== Dolichol-20 ==

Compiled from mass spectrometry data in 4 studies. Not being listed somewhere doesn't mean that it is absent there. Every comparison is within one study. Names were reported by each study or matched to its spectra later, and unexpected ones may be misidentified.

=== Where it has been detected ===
blood plasma (Homo sapiens): 2 studies
liver (Homo sapiens): 1 study
urine (Homo sapiens): 1 study
cerebral cortex (Mus musculus): 1 study
RAW264.7 cells (Mus musculus): 1 study

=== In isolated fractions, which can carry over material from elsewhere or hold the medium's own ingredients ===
RAW264.7 cells, dense microsomes (Mus musculus): 1 study
RAW264.7 cells, mitochondria (Mus musculus): 1 study
RAW264.7 cells, nucleus (Mus musculus): 1 study
RAW264.7 cells, plasma membrane (Mus musculus): 1 study

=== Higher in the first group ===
cerebral cortex of male C57BL/6J mice; aged (112 weeks) vs young (8 weeks): 18-fold (n=5)

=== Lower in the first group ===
liver biopsies from human patients; cirrhosis vs normal liver: 4-fold (n=20)